== Glucose-regulated protein 78, putative (Tc00.1047053506585.40) in Trypanosoma cruzi ==

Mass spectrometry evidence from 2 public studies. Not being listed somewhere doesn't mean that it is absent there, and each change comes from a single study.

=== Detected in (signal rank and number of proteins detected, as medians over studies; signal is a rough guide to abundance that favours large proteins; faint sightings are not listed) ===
amastigotes | no. 15 of 4700 (1 study)
trypomastigotes | no. 30 of 3400 (1 study)
cultured cells | no. 41 of 1900 (1 study)
epimastigotes | no. 140 of 7500 (1 study)
cultured cells | no. 120 of 1900 (1 study)

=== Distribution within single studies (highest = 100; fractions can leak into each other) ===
amastigotes 100, trypomastigotes 60, epimastigotes 21

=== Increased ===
amastigote vs epimastigote stage, in Trypanosoma cruzi CL Brener parasites: 4.6× (n=8)